# Zfp292 – Zinc finger protein 292, Mus musculus

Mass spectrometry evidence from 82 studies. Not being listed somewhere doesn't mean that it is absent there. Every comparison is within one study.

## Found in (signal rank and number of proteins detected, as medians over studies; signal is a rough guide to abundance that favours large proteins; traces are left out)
* Th17 cells: #1200 of 6000 (1 study)
* embryo head: #1800 of 7400 (1 study)
* gastruloids: #2200 of 5000 (1 study)
* femur: #2500 of 6200 (1 study)
* cortical GFP-negative cells: #2200 of 4700 (1 study)
* neural retina: #2400 of 5300 (1 study)
* forearm bone: #2700 of 6400 (1 study)
* pelvis: #2700 of 6100 (1 study)
* B cells: #2900 of 7000 (2 studies, 2000 to 3800)
* embryonic stem cells: #2500 of 5000 (15 studies, middle half 2300 to 3000)
* blood progenitor cells: #3400 of 8300 (1 study)
* calvaria: #2600 of 4600 (1 study)
* lymph node T cells: #3300 of 7000 (1 study)
* Th2 cells: #3400 of 7200 (2 studies, 2200 to 4600)
* activated CD4+ T cells: #2900 of 4800 (1 study)
* cortical neurons: #3500 of 6700 (2 studies, 2500 to 4400)
* IMG microglial cells: #3900 of 8300 (1 study)
* C2C12 cells: #3600 of 7200 (1 study)
* bone marrow inflammatory monocytes: #3600 of 6700 (1 study)
* pluripotent stem cells: #3800 of 7000 (1 study)
* retinal progenitor cells: #3100 of 4700 (1 study)
* CD4+ T cells: #3900 of 7100 (4 studies, 3000 to 5400)
* cortical neurons (Mus musculus with West Nile virus): #3300 of 4800 (1 study)
* CD8+ T cells: #4000 of 6900 (4 studies, 3400 to 4800)
* liver: #3900 of 6500 (5 studies, 1000 to 4200)
* T cells: #4000 of 6800 (2 studies, 2900 to 5100)
* ML-1 cells: #4200 of 7000 (1 study)
* tenocytes: #4100 of 6200 (1 study)
* dorsal root ganglion: #4700 of 7600 (2 studies, 3400 to 5900)
* embryonic fibroblasts: #5100 of 8400 (2 studies, 4000 to 6200)
* Hepa 1-6 cells: #5000 of 7800 (1 study)
* hepatoma cells: #5600 of 8600 (1 study)
* lung: #6200 of 9700 (1 study)
* primary neurons: #6200 of 9200 (1 study)

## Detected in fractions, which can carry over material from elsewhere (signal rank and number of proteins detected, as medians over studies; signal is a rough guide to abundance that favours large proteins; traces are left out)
* embryonic stem cells, mitotic chromosomes: #320 of 3100 (1 study)
* dermal microvascular endothelial cells, extracellular vesicles: #660 of 3300 (1 study)
* embryonic stem cells, chromatin: #770 of 3500 (5 studies, 640 to 1500)
* pluripotent stem cells, chromatin: #1100 of 5600 (1 study)
* early differentiated embryonic stem cells, chromatin: #960 of 4200 (1 study)
* embryonic stem cells, nuclear extract: #1000 of 3800 (1 study)
* C2C12 cells, nucleus: #1400 of 5800 (1 study)

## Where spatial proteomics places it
* nuclear chromatin: E14TG2a cells
* chromatin: E14TG2a cells

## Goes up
* primary B cells from mouse lymph nodes, activated in culture | rapamycin vs no rapamycin, both with anti-IgM + anti-CD40 + IL-4 | 55× (n=3)
* brown adipose tissue of adult mice | germline Ucp1 knockout vs wild type | 1.4× (n=8)
* interscapular brown adipose tissue of mice | high-fat diet vs normal chow diet | 1.3× (n=4)
* decellularized extracellular matrix of colon from mice | DSS colitis day 10 vs healthy | 2.4× (n=5)
* mouse embryonic fibroblasts and early iPSC colonies during reprogramming with Yamanaka factors | CYLD-deficient vs wild-type, day 4 of reprogramming | 2.9× (n=3)
* chromatin purified by SPACE from 46C mouse embryonic stem cells | 2i + LIF medium vs serum + LIF medium | 1.8× (n=2)
* epiblast-like cells differentiated for 48 h from mouse J1 embryonic stem cells vs naive mouse J1 embryonic stem cells cultured in 2i/LIF | epiblast-like cells (48 h differentiation) vs naive embryonic stem cells, both wild type | 2.6× (n=3)
* mouse MBEC4 brain microvascular endothelial cells | low arginine vs normal arginine medium, both with DMSO | 1.6× (n=3)
* allograft tumors of mouse melanoma cells grown in C57BL/6 mice | Ndufs4 knockout vs non-targeting control | 1.4× (n=4)
* sorted male germ cells from mouse testis | early diplotene vs late pachytene spermatocytes | quantified only in Early diplotene (n=3)

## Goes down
* primary B cells from mouse lymph nodes | activated vs naive | 6.3× (n=3)
* mouse embryonic stem cells (E14TG2a) differentiated towards epiblast-like cells | 24 h of epiblast-like cell induction vs untreated | 1.6× (n=4)
* mouse embryonic stem cells (E14TG2a) differentiated towards epiblast-like cells | 48 h of epiblast-like cell induction vs untreated | 3.1× (n=4)
* mouse embryonic stem cells (E14TG2a) differentiated towards epiblast-like cells | 72 h of epiblast-like cell induction vs untreated | 2.8× (n=4)
* mouse E14Tg2a embryonic stem cells | serum/LIF steady state vs 2iL ground state | 1.8× (n=3)
* mouse E14Tg2a embryonic stem cells | epiblast-like stem cells (72 h) vs 2iL ground state | 3.2× (n=3)
* mouse E14Tg2a embryonic stem cells | 2iL to serum/LIF for 1 day vs 2iL | 2× (n=3)
* mouse E14Tg2a embryonic stem cells | 2iL to serum/LIF for 3 days vs 2iL | 2.2× (n=3); this study has 2 more such comparisons
* mouse EPP2 pancreatic cancer cells with doxycycline-induced Cas9 | Elp3 knockout vs control, both DMSO | 1.8× (n=5)
* mouse EPP2 pancreatic cancer cells with doxycycline-induced Cas9 | Ctu1 knockout vs control, both with 50 nM rapamycin | 1.8× (n=5)
* mouse EPP2 pancreatic cancer cells with doxycycline-induced Cas9 | Elp3 knockout vs control, both with 50 nM rapamycin | 1.9× (n=5)
* mouse embryonic stem cell-derived gastruloids | 48 h vs 0 h | quantified only in 0 h (n=3)

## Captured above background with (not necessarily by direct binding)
* nuclear extracts of mouse embryonic stem cells incubated with beads | Klf2 pull-down vs control pull-down | 2.7× (n=2, technical repeats)
* streptavidin pull-downs of nuclear lysates from mouse embryonic stem cells expressing BASU-tagged constructs | CBX1 reader-BASU pull-down vs nuclear BASU alone | 2.7× (n=4)
* streptavidin pull-downs of nuclear lysates from mouse embryonic stem cells expressing BASU-tagged constructs | CBX7 reader-BASU pull-down vs nuclear BASU alone | 3× (n=4)
* streptavidin pull-downs of nuclear lysates from mouse embryonic stem cells expressing BASU-tagged constructs | CBX7-TAF3 dual reader-BASU pull-down vs nuclear BASU alone | 2.7× (n=4)
* streptavidin pull-downs of nuclear lysates from mouse embryonic stem cells expressing BASU-tagged constructs | TAF3 reader-BASU pull-down vs nuclear BASU alone | 2.8× (n=4)
* streptavidin pull-downs of nuclear lysates from mouse embryonic stem cells expressing BASU-tagged constructs | MBD1 MBD reader-BASU pull-down vs nuclear BASU alone | 3.8× (n=4)
* mitotic lysate pellet of metaphase-arrested mouse E14Tg2a embryonic stem cells | flow-sorted mitotic chromosomes vs mitotic lysate pellet | 7.4× (n=3)
* streptavidin pull-downs after antibody-targeted ProtA-Turbo biotinylation in mouse embryonic stem cells | H3K9me3-targeted ProtA-Turbo vs IgG-targeted control, in Suv39h wild-type cells | 3.3× (n=2)
* streptavidin pull-downs after antibody-targeted ProtA-Turbo biotinylation in mouse embryonic stem cells | H3K9me3-targeted ProtA-Turbo vs IgG-targeted control, in Suv39h1/2 double knockout cells | 2.9× (n=3)
* anti-FLAG pull-downs from nuclear extracts of mouse embryonic stem cells | Flag-SUZ12-L pull-down vs untagged Suz12 knockout | quantified only in SUZ12-L rescue (n=3)

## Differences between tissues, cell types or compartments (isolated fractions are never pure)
* Mus musculus synaptic membranes | cerebellum vs hippocampus, males | 9.2× lower (n=4)
* Mus musculus | GFP-positive interneurons vs GFP-negative cells, both sham | 1.6× lower (n=6)
* mouse neural stem cells | nucleus vs whole cell input | 7.3× higher (n=4)

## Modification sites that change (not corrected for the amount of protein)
* S1839 phosphorylation (UID127323): mouse IB10 embryonic stem cells | 0.1 Gy X-rays vs unirradiated, 0.5 h after irradiation | 1.5× higher (n=6)
* S1844 phosphorylation (Q9Z2U2): mouse embryonic stem cells (E14TG2a) differentiated towards epiblast-like cells | 72 h of epiblast-like cell induction vs untreated | 2.5× lower (n=4)
* S2027 phosphorylation (Q9Z2U2): mouse Ba/F3 pro-B cells expressing JAK2 | JAK2 V617F vs wild-type JAK2, both untreated | 2.3× higher (n=4)
* S2027 phosphorylation (Q9Z2U2): mouse Ba/F3 pro-B cells expressing JAK2 | EPO vs untreated, wild-type JAK2 | 1.7× higher (n=4)